LPC 28:0

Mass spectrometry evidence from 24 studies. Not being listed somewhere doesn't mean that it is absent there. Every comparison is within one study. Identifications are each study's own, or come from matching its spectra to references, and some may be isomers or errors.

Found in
- blood serum (Homo sapiens); 4 studies
- blood serum (Rattus norvegicus); 2 studies
- blood serum (Bos taurus); 1 study
- HEK293 cells (Homo sapiens); 1 study
- melanoma xenograft tumor (Homo sapiens with Mus musculus); 1 study
- induced pluripotent stem cells (Homo sapiens); 1 study
- pluripotent stem cells (Homo sapiens); 1 study
- definitive endoderm (Homo sapiens); 1 study
- anterior foregut endoderm (Homo sapiens); 1 study
- lung progenitor cells (Homo sapiens); 1 study
- HCT116 cells (Homo sapiens); 1 study
- superior frontal grey matter (Homo sapiens); 1 study
- superior frontal white matter (Homo sapiens); 1 study
- superior parietal grey matter (Homo sapiens); 1 study
- superior parietal white matter (Homo sapiens); 1 study
- A375 cells (Homo sapiens); 1 study
- HCT116 spheroids (Homo sapiens); 1 study
- HT-29 spheroids (Homo sapiens); 1 study
- U2OS cells (Homo sapiens); 1 study
- MIA PaCa-2 cells (Homo sapiens); 1 study
- C2C12 cells (Mus musculus); 1 study
- ear skin (Mus musculus); 1 study
- testis (Mus musculus); 1 study
- blood serum (Mus musculus); 1 study
- cerebral cortex (Mus musculus); 1 study
- liver (Mus musculus); 1 study
- blood plasma (Mus musculus); 1 study
- lung (Mus musculus); 1 study
- mPDAC1 cells (Mus musculus); 1 study
- pancreatic cancer cells (Mus musculus); 1 study
- bone marrow-derived macrophages (Mus musculus); 1 study
- blood serum (Oncorhynchus mykiss); 1 study
- blood plasma (Rattus norvegicus); 1 study

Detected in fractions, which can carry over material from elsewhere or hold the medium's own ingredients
- endometrial mesenchymal stem cells, culture medium (Homo sapiens); 1 study

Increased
- diet-induced obesity vs lean [blood plasma of male Wistar rats]: 1.7× (n=4)
- LCT-MCT ketogenic diet vs control diet [plasma of mice bearing WM3000 human melanoma xenografts]: 1.8× (n=12)
- long-chain triglyceride ketogenic diet vs control diet [plasma of mice bearing WM47 human melanoma xenografts]: 2.2× (n=7)
- LCT-MCT ketogenic diet vs control diet [plasma of mice bearing WM47 human melanoma xenografts]: 2.8× (n=7)
- outer layer of 3D spheroid vs 2D monolayer [human HCT 116 colon carcinoma cells]: 6.8× (n=4)

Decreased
- aged (112 weeks) vs young (8 weeks) [cerebral cortex of male C57BL/6J mice]: 2.7× (n=5)